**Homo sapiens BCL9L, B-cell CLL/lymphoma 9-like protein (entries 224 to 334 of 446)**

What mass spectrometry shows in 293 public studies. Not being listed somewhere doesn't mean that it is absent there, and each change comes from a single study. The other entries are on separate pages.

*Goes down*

- BI03058451 (1 µM, 24 h) vs DMSO — human HEK293 cells — 1.9x (n=3)
- cycloheximide (100 µg/ml, 24 h) vs DMSO — human HEK293 cells — 1.8x (n=3)
- CC-885 (1 µM, 24 h) vs DMSO — human HEK293 cells — 1.7x (n=3)
- MG132 vs DMSO in complete medium — human HEK293T cells — 1.7x (n=4)
- acetaminophen vs DMSO vehicle — human HepG2 hepatoma cells — 1.5x (n=3)
- vaccinia virus 18 h vs 18 h mock — human HFFF-TERT fibroblasts — 1.4x (n=3)
- Torin2 (24 h) vs DMSO — human HMC3 microglial cells — 1.8x (n=3)
- Ngn2-induced neurons (18 days) vs hiPSCs — human hiPSC-derived Ngn2-induced neurons vs human hiPSCs — 4.3x (n=2)
- day 1 vs day 0 of neuronal differentiation — H9 human embryonic stem cells differentiating into induced neurons by NGN2 induction — 1.4x (n=2)
- day 2 vs day 0 of neuronal differentiation — H9 human embryonic stem cells differentiating into induced neurons by NGN2 induction — 1.4x (n=2)
- day 8 vs day 0 of neuronal differentiation — H9 human embryonic stem cells differentiating into induced neurons by NGN2 induction — 1.6x (n=2)
- day 10 vs day 0 of neuronal differentiation — H9 human embryonic stem cells differentiating into induced neurons by NGN2 induction — 2x (n=2); this study has 2 more such comparisons
- day 7 of neuronal induction vs undifferentiated iPSCs — human iPSC-derived cells carrying doxycycline-inducible NGN2, cultured feeder-free — quantified only in iPSC (n=3)
- day 7 of neuronal differentiation vs undifferentiated iPSCs — human KOLF2.1J iPSCs differentiated into neurons in culture — 3.6x (n=5)
- day 10 of neuronal differentiation vs undifferentiated iPSCs — human KOLF2.1J iPSCs differentiated into neurons in culture — 4.8x (n=5)
- day 14 of neuronal differentiation vs undifferentiated iPSCs — human KOLF2.1J iPSCs differentiated into neurons in culture — 4x (n=5)
- day 5 vs day 0 of doxycycline-induced NGN3 differentiation — human NGN3-inducible iPSC-derived neurons (NGN3m line) differentiated in culture — quantified only in Day 0 (n=3)
- LNCaP prostate cancer cells vs benign RWPE-1 cells, both in MEM — human LNCaP prostate cancer cells vs human RWPE-1 benign prostate epithelial cells — 2.6x (n=3)
- compound T (48 h) vs DMSO — human LNCaP cells — 1.7x (n=3)
- large cell neuroendocrine carcinoma vs adenocarcinoma — early-stage non-small cell lung cancer tumours — 1.4x (n=10)
- STARD7 shRNA knockdown vs control shRNA — human MCF7 breast cancer cells — 2.5x (n=3)
- palbociclib (7 days) vs DMSO, serum-free medium for the last 24 h — human MDA-MB-231 breast cancer cells — 1.3x (n=3)
- compound T (48 h) vs DMSO — human NCI-H660 cells — 1.6x (n=3)
- RMC-7977 (168 h) vs DMSO — human PANC-1 pancreatic cancer cells — 1.5x (n=3)
- PC3 prostate cancer cells vs benign RWPE-1 cells, both in MEM — human PC3 prostate cancer cells vs human RWPE-1 benign prostate epithelial cells — 1.6x (n=3)
- compound T (48 h) vs DMSO — human PC3 cells — 1.5x (n=3)
- palbociclib 6 days vs 2 days — human RPE1 cells arrested in G1 with palbociclib — 1.6x (n=3)
- palbociclib alone (enlarged) vs palbociclib plus Torin1 for 6 days — human RPE1 cells arrested in G1 with palbociclib — 1.7x (n=3)
- KSFM vs MEM culture medium in RWPE-1 cells — human RWPE-1 benign prostate epithelial cells — 1.8x (n=3)
- 10 µM TBBPA vs DMSO (8 days) — in vitro differentiated human SGBS adipocytes — 2.1x (n=4)
- EPEC-1 TirAA infection (2 h) vs uninfected — human SNU-C5 colorectal cancer cells — 1.3x (n=2)
- Sertoli cell only syndrome vs obstructive azoospermia with normal spermatogenesis — formalin-fixed paraffin-embedded testis biopsies from men with azoospermia — 1.5x (n=9)
- aging vs control — human WI-38 fibroblast cells — 2.5x

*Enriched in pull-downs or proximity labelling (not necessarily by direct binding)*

- N-terminal miniTurbo-SOX10 pull-down vs NLS-miniTurbo control — streptavidin pull-downs of biotinylated proteins from human A375 melanoma cells expressing miniTurbo-tagged SOX10 vs streptavidin pull-downs of biotinylated proteins from human A375 melanoma cells expressing nuclear-localized miniTurbo — quantified only in mT-SOX10 (n=3)
- BRD9-TurboID vs mCherry-TurboID control — streptavidin pull-downs of biotinylated proteins from human A549 cells expressing BRD9-TurboID vs streptavidin pull-downs of biotinylated proteins from human A549 cells expressing mCherry-TurboID — 2.3x (n=3)
- anti-SND1 pull-down vs IgG, uninfected cells — co-immunoprecipitations from human A549-ACE2 cells — 6.4x (n=2)
- anti-SND1 pull-down vs IgG, SARS-CoV-2 infected cells — co-immunoprecipitations from human A549-ACE2 cells — 4x (n=2)
- BirA*-GR pull-down vs BirA* alone, both with dexamethasone — BioID streptavidin pull-downs of BirA*-GR from human Flp-In T-REx 293 cells vs streptavidin pull-downs of BirA* control from human Flp-In T-REx 293 cells — quantified only in GR Dex (n=2)
- EYA4-APEX vs cytosolic APEX — APEX proximity-labelling streptavidin pull-downs from human HEK293 cells expressing mu-opioid receptor — 4.7x (n=3)
- TRMT112-BirA* pull-down vs BirA* alone — BioID streptavidin pull-downs from human HEK293T cells — 2.9x (n=5)
- anti-ER pull-down vs rabbit IgG, both DMSO-treated — RIME pull-downs from human MCF7 cells — quantified only in ER DMSO (n=4)
- IRF9-TurboID vs TurboID-GFP, both with IFN-α2 for 20 min — streptavidin pull-downs of biotinylated proteins from human MRC-5/hTERT lung fibroblasts expressing TurboID fusions — 6x (n=3)
- IRF9-TurboID vs TurboID-GFP, both with IFN-α2 for 120 min — streptavidin pull-downs of biotinylated proteins from human MRC-5/hTERT lung fibroblasts expressing TurboID fusions — quantified only in IRF9 120 min (n=3)
- CXXC1 pull-down vs IgG control — anti-IgG, anti-CXXC1 and anti-SETD1 immunoprecipitations from human multiple myeloma cells — quantified only in CXXC1 IP (n=4)
- C/EBPα p42-BirA vs BirA alone — neutravidin pull-downs of biotinylated proteins from human NB4 cells expressing BirA ligase — 3.2x (n=8)
- C/EBPα p30-BirA vs BirA alone — neutravidin pull-downs of biotinylated proteins from human NB4 cells expressing BirA ligase — 3.1x (n=4)

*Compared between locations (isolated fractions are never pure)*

- membrane/organelle fraction vs cytosol, resting cells — Homo sapiens CD4+ T cells — 1.7x higher (n=3)
- HT-29 cells vs iPSCs — Homo sapiens — 1.5x higher (n=3)
- nucleus vs whole cell input — human neural stem cells — 3.6x lower (n=4)
- nucleus vs cytosol — human neural stem cells — 3.5x lower (n=4)
- PC3 vs 22RV1 cells, both vehicle controls in full medium — Homo sapiens — 1.9x lower (n=2)
- RKO cells vs iPSCs — Homo sapiens — 9.8x lower (n=3)

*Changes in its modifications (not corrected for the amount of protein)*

- K108 acetylation (Q86UU0): MS-275 (3 µM, 24 h) vs untreated — human HAP1 cells — 1.6x higher (n=3)
- K108 acetylation (Q86UU0): HDAC3 knockout with catalytically inactive HDAC3 vs wild type — human HAP1 cells — 1.9x higher (n=3)
- K1334 acetylation (Q86UU0): HDAC3 knockout with catalytically inactive HDAC3 vs wild type — human HAP1 cells — 2x higher (n=3)
- K275 acetylation (Q86UU0): HDAC3 knockout with catalytically inactive HDAC3 vs wild type — human HAP1 cells — 4.1x higher (n=3)
- K43 acetylation (Q86UU0): MS-275 (3 µM, 24 h) vs untreated — human HAP1 cells — 2x higher (n=3)
- K43 acetylation (Q86UU0): HDAC3 knockout with catalytically inactive HDAC3 vs wild type — human HAP1 cells — 2.3x higher (n=3)
- S1004 phosphorylation (Q86UU0): 10% serum (10 min) vs untreated — human MIA PaCa-2 cells — 2.1x higher (n=4)
- S1010 phosphorylation (Q86UU0): 10% serum (10 min) vs untreated — human DLD-1 cells — 1.8x lower (n=4)
- S1010 phosphorylation (Q86UU0): vvDD-IL2 vaccinia virus infection vs mock — human PANC-1 pancreatic carcinoma cells — 1.5x lower (n=4)
- S1010 phosphorylation (Q86UU0): DYRK1B-SFB overexpression (doxycycline, 36 h) vs DYRK1B control line — human RPE1 epithelial cells — 1.8x lower (n=2)
- S1010 phosphorylation (Q86UU0): DYRK1A(WT)-SFB overexpression vs parental — human RPE-1 retinal pigment epithelial cells — 2.1x lower (n=4)
- S1010 phosphorylation (Q86UU0): kinase-dead DYRK1A(K188R)-SFB vs wild-type DYRK1A-SFB overexpression — human RPE-1 retinal pigment epithelial cells — 1.9x higher (n=4)
- S1017 phosphorylation (Q86UU0): 30 min anti-IgM stimulation vs unstimulated, both with DMSO solvent — human BL-2 Burkitt lymphoma cells — 1.4x higher (n=2)
- S1017 phosphorylation (Q86UU0): 10% serum (10 min) vs untreated — human cardiac myocytes (HCM) in culture — 1.7x higher (n=4)
- S1017 phosphorylation (Q86UU0): MRTX1257 (24 h) vs DMSO — human NCI-H358 lung cancer cells — 1.6x higher (n=4)
- S1017 phosphorylation (Q86UU0): vvDD-IL2 vaccinia virus infection vs mock — human PANC-1 pancreatic carcinoma cells — 1.6x lower (n=4)
- S1017 phosphorylation (Q86UU0): DYRK1A(WT)-SFB overexpression vs parental — human RPE-1 retinal pigment epithelial cells — 1.5x lower (n=4)
- S1017 phosphorylation (Q86UU0): 8 days vs 0 min of differentiation — human pluripotent stem cells differentiating into cerebral organoids — 1.3x lower (n=4)
- S1017 phosphorylation (Q86UU0): LB-100 (4 µM, 12 h) vs untreated — human SW-480 colorectal adenocarcinoma cells — 1.6x higher (n=4)
- S116 phosphorylation (Q86UU0): Salmonella infection (30 min) vs uninfected — human HCT116 cells — 2.1x higher (n=3)
- S116 phosphorylation (Q86UU0): USP7 inhibitor (2 h) vs untreated — human retinal pigment epithelial cells — 1.5x higher (n=3)
- S116 phosphorylation (Q86UU0): USP7 inhibitor (4 h) vs untreated — human retinal pigment epithelial cells — 1.5x higher (n=2)
- S116 phosphorylation (Q86UU0): 8 days vs 0 min of differentiation — human pluripotent stem cells differentiating into cerebral organoids — 1.6x lower (n=4)
- S118 phosphorylation (Q86UU0): HBSS starvation (1 h) vs fed DMEM — human A549 cells — 2.7x higher (n=6)
- S118 phosphorylation (Q86UU0): SARS-CoV-2 infection (24 h) vs mock — human A549-ACE2 cells — 5x higher (n=3)
- S118 phosphorylation (Q86UU0): VEGFA (15 min) vs untreated — human coronary artery endothelial cells in culture — 5.2x higher (n=4)
- S118 phosphorylation (Q86UU0): 10% serum (10 min) vs untreated — human HaCaT cells — 2.9x higher (n=4)
- S118 phosphorylation (Q86UU0): Salmonella infection (30 min) vs uninfected — human HCT116 cells — 2.1x higher (n=3)
- S118 phosphorylation (Q86UU0): Salmonella infection (2 h) vs uninfected — human HCT116 cells — 2.1x higher (n=3)
- S118 phosphorylation (Q86UU0): monkeypox virus infection (12 h) vs mock — human foreskin fibroblast HFF-1 cells — 3.9x higher (n=5)
- S118 phosphorylation (Q86UU0): monkeypox virus infection (24 h) vs mock — human foreskin fibroblast HFF-1 cells — 2.8x higher (n=5)
- S118 phosphorylation (Q86UU0): 10% serum (10 min) vs untreated — human MIA PaCa-2 cells — 1.8x higher (n=4)
- S118 phosphorylation (Q86UU0): USP7 inhibitor (2 h) vs untreated — human retinal pigment epithelial cells — 1.5x higher (n=3)
- S118 phosphorylation (Q86UU0): USP7 inhibitor (4 h) vs untreated — human retinal pigment epithelial cells — 1.4x higher (n=2)
- S118 phosphorylation (Q86UU0): DYRK1A(WT)-SFB overexpression vs parental — human RPE-1 retinal pigment epithelial cells — 1.9x lower (n=4)
- S118 phosphorylation (Q86UU0): kinase-dead DYRK1A(K188R)-SFB vs wild-type DYRK1A-SFB overexpression — human RPE-1 retinal pigment epithelial cells — 1.7x higher (n=4)
- S118 phosphorylation (Q86UU0): 8 days vs 0 min of differentiation — human pluripotent stem cells differentiating into cerebral organoids — 1.4x lower (n=4)
- S118 phosphorylation (Q86UU0): additional 10% serum (10 min) vs untreated — human SU-DHL-4 cells — 2x higher (n=4)
- S118 phosphorylation (Q86UU0): LB-100 (4 µM, 12 h) vs untreated — human SW-480 colorectal adenocarcinoma cells — 1.8x higher (n=4)
- S121 phosphorylation (Q86UU0): cisplatin for 24 h vs untreated, V5-CT45 cells — human OVCAR5 ovarian cancer cells — 3.1x higher (n=4)
- S121 phosphorylation (Q86UU0): vvDD-IL2 vaccinia virus infection vs mock — human PANC-1 pancreatic carcinoma cells — 1.3x higher (n=4)
- S121 phosphorylation (Q86UU0): USP7 inhibitor (2 h) vs untreated — human retinal pigment epithelial cells — 1.8x higher (n=3)
- S121 phosphorylation (Q86UU0): USP7 inhibitor (4 h) vs untreated — human retinal pigment epithelial cells — 1.9x higher (n=2)
- S121 phosphorylation (Q86UU0): okadaic acid vs untreated — human retinal pigment epithelial cells — 1.6x higher (n=3)
- S131 phosphorylation (Q86UU0): 4 days vs 0 min of differentiation — human pluripotent stem cells differentiating into cerebral organoids — 1.5x lower (n=4)
- S131 phosphorylation (Q86UU0): 8 days vs 0 min of differentiation — human pluripotent stem cells differentiating into cerebral organoids — 1.5x lower (n=4)
- S1454 phosphorylation (Q86UU0): 10% serum (10 min) vs untreated — human cardiac myocytes (HCM) in culture — 1.8x higher (n=4)
- S1454 phosphorylation (Q86UU0): 10% serum (10 min) vs untreated — human DLD-1 cells — 1.8x higher (n=4)
- S1480 phosphorylation (Q86UU0): DYRK1A(WT)-SFB overexpression vs parental — human RPE-1 retinal pigment epithelial cells — 1.7x lower (n=4)
- S1480 phosphorylation (Q86UU0): kinase-dead DYRK1A(K188R)-SFB vs wild-type DYRK1A-SFB overexpression — human RPE-1 retinal pigment epithelial cells — 1.4x higher (n=4)
- S21 phosphorylation (Q86UU0): 10% serum (10 min) vs untreated — human cardiac myocytes (HCM) in culture — 7.4x lower (n=4)
- S21 phosphorylation (Q86UU0): 10% serum (10 min) vs untreated — human HaCaT cells — 1.8x lower (n=4)
- S21 phosphorylation (Q86UU0): Salmonella infection (30 min) vs uninfected — human HCT116 cells — 1.9x lower (n=3)
- S21 phosphorylation (Q86UU0): Salmonella infection for 2 h vs 30 min — human HCT116 cells — 1.5x higher (n=3)
- S21 phosphorylation (Q86UU0): 10% serum (10 min) vs untreated — human ML-1 cells — 3.3x lower (n=4)
- S21 phosphorylation (Q86UU0): okadaic acid vs untreated — human retinal pigment epithelial cells — 1.3x lower (n=3)
- S21 phosphorylation (Q86UU0): 2 µM rosiglitazone vs solvent control — differentiated human SGBS adipocytes at day 12 — 1.9x higher (n=4)
- S21 phosphorylation (Q86UU0): differentiated adipocytes (solvent) vs preadipocytes — differentiated human SGBS adipocytes at day 12 vs human SGBS preadipocytes — 7.1x lower (n=4)
- S21 phosphorylation (Q86UU0): 4 days vs 0 min of differentiation — human pluripotent stem cells differentiating into cerebral organoids — 1.7x lower (n=4)